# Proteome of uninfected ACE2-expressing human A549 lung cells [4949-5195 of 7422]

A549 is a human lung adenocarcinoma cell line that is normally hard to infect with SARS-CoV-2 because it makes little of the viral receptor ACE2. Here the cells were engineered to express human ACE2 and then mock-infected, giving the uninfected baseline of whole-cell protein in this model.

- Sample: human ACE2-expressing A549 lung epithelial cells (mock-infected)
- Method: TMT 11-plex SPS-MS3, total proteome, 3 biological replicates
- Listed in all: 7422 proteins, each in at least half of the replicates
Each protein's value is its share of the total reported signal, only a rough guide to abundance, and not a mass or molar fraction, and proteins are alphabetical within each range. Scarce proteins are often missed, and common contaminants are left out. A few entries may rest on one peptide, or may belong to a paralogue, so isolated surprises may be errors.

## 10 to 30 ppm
- AAK1 [Q2M2I8]
- ABCB10 [Q9NRK6]
- AGTRAP [Q6RW13]
- AHR [P35869]
- AK4 [P27144]
- AK9 [Q5TCS8]
- ALMS1 [Q8TCU4]
- ANK2 [Q01484]
- ANKRD54 [Q6NXT1]
- APBA2 [Q99767]
- APOE [P02649]
- ARG1 [P05089]
- ARMH3 [Q5T2E6]
- ASAP1 [Q9ULH1]
- ASDURF [L0R819]
- ASPM [Q8IZT6]
- ATP5MF [P56134]
- ATP5MJ [P56378]
- ATP8B1 [O43520]
- AXL [P30530]
- BCL7A [Q4VC05]
- BMI1 [P35226]
- BOD1 [Q96IK1]
- BRD1 [O95696]
- C1D [Q13901]
- C1R [P00736]
- C7orf25 [Q9BPX7]
- CACTIN [Q8WUQ7]
- CCT8L2 [Q96SF2]
- CDH4 [P55283]
- CEBPB [P17676]
- CENPS [Q8N2Z9]
- CERS5 [Q8N5B7]
- CES1 [P23141]
- CFAP100 [Q494V2]
- CHD9 [Q3L8U1]
- CHRAC1 [Q9NRG0]
- CHTF18 [Q8WVB6]
- CHURC1 [Q8WUH1]
- CIAO3 [Q9H6Q4]
- CKAP2 [Q8WWK9]
- CNIH4 [Q9P003]
- CNNM2 [Q9H8M5]
- CNNM3 [Q8NE01]
- CNNM4 [Q6P4Q7]
- COQ3 [Q9NZJ6]
- COQ7 [Q99807]
- COX17 [Q14061]
- CREB1 [P16220]
- CRELD1 [Q96HD1]
- CRLF3 [Q8IUI8]
- CWF19L2 [Q2TBE0]
- DCAF11 [Q8TEB1]
- DCP1A [Q9NPI6]
- DERL2 [Q9GZP9]
- DHRS13 [Q6UX07]
- DMAC2 [Q9NW81]
- DNAJB4 [Q9UDY4]
- DNASE2 [O00115]
- DOCK3 [Q8IZD9]
- DOCK6 [Q96HP0]
- DPM3 [Q9P2X0]
- DPY30 [Q9C005]
- DYRK1A [Q13627]
- EIF1AY [O14602]
- ELF3 [P78545]
- ELOVL5 [Q9NYP7]
- ENOSF1 [Q7L5Y1]
- EPC1 [Q9H2F5]
- EPHA4 [P54764]
- ERCC1 [P07992]
- FAM234A [Q9H0X4]
- FBXL20 [Q96IG2]
- FBXO7 [Q9Y3I1]
- FBXW12 [Q6X9E4]
- FIGNL1 [Q6PIW4]
- FOXG1 [P55316]
- GABARAPL2 [P60520]
- GABPB1 [Q06547]
- GALC [P54803]
- GBP2 [P32456]
- GGA1 [Q9UJY5]
- GLMN [Q92990]
- GMNN [O75496]
- GNPDA2 [Q8TDQ7]
- GOLGA7 [Q7Z5G4]
- GPAT3 [Q53EU6]
- GPAT4 [Q86UL3]
- GPN1 [Q9HCN4]
- GSTA2 [P09210]
- GYG2 [O15488]
- HEXIM2 [Q96MH2]
- HIKESHI [Q53FT3]
- HSD17B8 [Q92506]
- HSPA13 [P48723]
- HTRA2 [O43464]
- IFRD2 [Q12894]
- IMPACT [Q9P2X3]
- INTS10 [Q9NVR2]
- IRAK2 [O43187]
- IRS2 [Q9Y4H2]
- JARID2 [Q92833]
- KCTD5 [Q9NXV2]
- KLHDC2 [Q9Y2U9]
- KNSTRN [Q9Y448]
- LANCL2 [Q9NS86]
- LAPTM4A [Q15012]
- LAPTM4B [Q86VI4]
- LRRC20 [Q8TCA0]
- LSM1 [O15116]
- LYRM4 [Q9HD34]
- MALSU1 [Q96EH3]
- MAP3K7 [O43318]
- MECR [Q9BV79]
- MED12 [Q93074]
- MED24 [O75448]
- MEFV [O15553]
- MELK [Q14680]
- METTL2B [Q6P1Q9]
- MFSD6 [Q6ZSS7]
- MGAT1 [P26572]
- MICAL1 [Q8TDZ2]
- MICAL2 [O94851]
- MKRN1 [Q9UHC7]
- MRPS14 [O60783]
- MSTO1 [Q9BUK6]
- MTCL2 [O94964]
- MTHFSD [Q2M296]
- MYH2 [Q9UKX2]
- NARF [Q9UHQ1]
- NEK6 [Q9HC98]
- NEK7 [Q8TDX7]
- NFIC [P08651]
- NKTR [P30414]
- NOTCH2 [Q04721]
- NRBF2 [Q96F24]
- NTN4 [Q9HB63]
- NYNRIN [Q9P2P1]
- ORC4 [O43929]
- ORC5 [O43913]
- OTUD7B [Q6GQQ9]
- P2RX4 [Q99571]
- PAGR1 [Q9BTK6]
- PAPPA [Q13219]
- PARP12 [Q9H0J9]
- PARP9 [Q8IXQ6]
- PDF [Q9HBH1]
- PEX3 [P56589]
- PGGT1B [P53609]
- PHACTR2 [O75167]
- PHF12 [Q96QT6]
- PHLDA2 [Q53GA4]
- PIMREG [Q9BSJ6]
- PLAUR [Q03405]
- PLD2 [O14939]
- PLK1 [P53350]
- PLPP2 [O43688]
- POLR2L [P62875]
- PPFIBP2 [Q8ND30]
- PPP1R14A [Q96A00]
- PRCP [P42785]
- PRKCI [P41743]
- QSER1 [Q2KHR3]
- RAB23 [Q9ULC3]
- RAB5IF [Q9BUV8]
- RANGRF [Q9HD47]
- RASA2 [Q15283]
- RB1CC1 [Q8TDY2]
- RBMX2 [Q9Y388]
- RBMY1B [A6NDE4]
- RBSN [Q9H1K0]
- RFT1 [Q96AA3]
- RIC8B [Q9NVN3]
- RIPK2 [O43353]
- RNASEL [Q05823]
- RNF141 [Q8WVD5]
- RP9 [Q8TA86]
- RSBN1 [Q5VWQ0]
- RTTN [Q86VV8]
- RXRB [P28702]
- SAP130 [Q9H0E3]
- SAP30 [O75446]
- SCEL [O95171]
- SDC1 [P18827]
- SDHD [O14521]
- SDR39U1 [Q9NRG7]
- SEPHS2 [Q99611]
- SERINC5 [Q86VE9]
- SGPP1 [Q9BX95]
- SH3BP4 [Q9P0V3]
- SH3RF1 [Q7Z6J0]
- SIRT2 [Q8IXJ6]
- SLC20A2 [Q08357]
- SLC25A19 [Q9HC21]
- SLC30A7 [Q8NEW0]
- SLC38A9 [Q8NBW4]
- SLC4A3 [P48751]
- SLC7A6 [Q92536]
- SMIM12 [Q96EX1]
- SNAPC4 [Q5SXM2]
- SNRPD1 [P62314]
- SNX29 [Q8TEQ0]
- SPPL2B [Q8TCT7]
- STAT5B [P51692]
- SUDS3 [Q9H7L9]
- TAF5 [Q15542]
- TAF6 [P49848]
- TARBP2 [Q15633]
- TBC1D20 [Q96BZ9]
- TBC1D24 [Q9ULP9]
- TBC1D9 [Q6ZT07]
- TDP1 [Q9NUW8]
- TDRKH [Q9Y2W6]
- TEFM [Q96QE5]
- TGIF1 [Q15583]
- THAP12 [O43422]
- TIPIN [Q9BVW5]
- TMEM120A [Q9BXJ8]
- TMEM135 [Q86UB9]
- TMEM51 [Q9NW97]
- TMEM70 [Q9BUB7]
- TMEM9 [Q9P0T7]
- TMEM97 [Q5BJF2]
- TNRC6B [Q9UPQ9]
- TOMM7 [Q9P0U1]
- TPRKB [Q9Y3C4]
- TRAFD1 [O14545]
- TRIAP1 [O43715]
- TTI1 [O43156]
- TUFT1 [Q9NNX1]
- TYK2 [P29597]
- UAP1 [Q16222]
- UBAC1 [Q9BSL1]
- UBASH3B [Q8TF42]
- UBE2E2 [Q96LR5]
- UBR3 [Q6ZT12]
- UNK [Q9C0B0]
- URM1 [Q9BTM9]
- USP16 [Q9Y5T5]
- UXS1 [Q8NBZ7]
- WBP4 [O75554]
- WDR89 [Q96FK6]
- WFS1 [O76024]
- WWC3 [Q9ULE0]
- ZNF687 [Q8N1G0]
- ZNF787 [Q6DD87]
- ZNF800 [Q2TB10]